# ATP synthase, delta subunit, isoform A (l(1)G0230) in Drosophila melanogaster [Q9W2X6]

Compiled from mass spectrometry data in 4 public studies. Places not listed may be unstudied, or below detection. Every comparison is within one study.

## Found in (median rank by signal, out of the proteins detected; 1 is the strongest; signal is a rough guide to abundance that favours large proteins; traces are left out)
- female reproductive tract  no. 150 of 1700 (1 study)
- whole body  no. 220 of 3100 (1 study)
- male accessory gland  no. 280 of 1500 (1 study)
- S2R+ cells  no. 1600 of 4200 (1 study)

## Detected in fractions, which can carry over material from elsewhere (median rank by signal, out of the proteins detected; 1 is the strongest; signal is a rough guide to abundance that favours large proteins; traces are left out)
- S2 cells, lipid droplets  no. 560 of 4100 (1 study)

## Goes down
- Drosophila S2R+ cells | Fl(2)d knockdown vs lacZ control knockdown | 1.7x (n=4)